Title: Tmem72 Transmembrane protein 72 in Mus musculus

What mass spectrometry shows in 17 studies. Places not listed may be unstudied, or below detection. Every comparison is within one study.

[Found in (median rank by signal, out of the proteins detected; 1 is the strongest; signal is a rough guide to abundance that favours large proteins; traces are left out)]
  brain endothelial cells: #1300 of 4300 (3 studies, 960 to 1900)
  kidney: #3200 of 5800 (9 studies, middle half 3000 to 3900)
  kidney tubules: #4300 of 6600 (1 study)
  kidney glomerulus: #5500 of 8800 (1 study)

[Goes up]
  kidney of C57BL/6J mice; 4 weeks vs 1 week of age: 2× (n=10)

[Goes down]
  kidney of 21-month-old male C57BL/6J mice; young plasma sEV injection vs PBS injection: 1.5× (n=4)

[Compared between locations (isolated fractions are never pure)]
  Mus musculus nuclear extract; kidney vs liver, ZT10: quantified only in Kidney ZT10 (n=3)